**cfhl4 – Complement factor H-like 4 in Danio rerio**

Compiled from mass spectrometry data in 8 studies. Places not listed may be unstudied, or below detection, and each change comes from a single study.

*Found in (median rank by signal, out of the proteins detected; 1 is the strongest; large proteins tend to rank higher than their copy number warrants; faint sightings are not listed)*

sperm	rank 1100 of 4700 (1 study)
atrium	rank 1300 of 5300 (1 study)
heart atrium	rank 530 of 830 (1 study)
ventricle	rank 1600 of 5000 (1 study)
larval trunk	rank 2100 of 5700 (1 study)
eye	rank 1900 of 2700 (1 study)
larva	rank 3400 of 6000 (1 study)
liver	rank 3400 of 5200 (1 study)
embryo	rank 5000 of 7700 (1 study)